Malonyl CoA-acyl carrier protein transacylase (fabD), Staphylococcus aureus

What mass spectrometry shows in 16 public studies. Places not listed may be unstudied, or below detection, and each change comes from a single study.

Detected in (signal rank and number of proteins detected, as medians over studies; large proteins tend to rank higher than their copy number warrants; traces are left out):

  cultured cells: #340 of 1200 (14 studies, middle half 220 to 400)

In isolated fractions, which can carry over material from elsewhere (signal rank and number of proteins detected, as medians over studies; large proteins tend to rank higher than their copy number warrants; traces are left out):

  cultured cells, cytoplasm: #160 of 730 (1 study)
  cultured cells, culture medium: #300 of 1400 (1 study)

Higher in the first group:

  crizotinib (0.5x MIC, 2 h) vs untreated [S. aureus Newman cultured in TSB]: 1.9x (n=3)

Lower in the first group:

  cefazolin (16 µg/mL) vs untreated [Staphylococcus aureus USA300 JE2 cultures in BHI broth]: 1.7x (n=3)
  growth on bovine serum vs growth on BHI [Staphylococcus aureus JE2 (MRSA) cultures grown on agar]: 1.7x (n=5)
  growth in milk vs growth on BHI [Staphylococcus aureus JE2 (MRSA) cultures grown on agar]: 4.9x (n=5)
  growth in milk vs growth on bovine serum [Staphylococcus aureus JE2 (MRSA) cultures grown on agar]: 2.6x (n=5)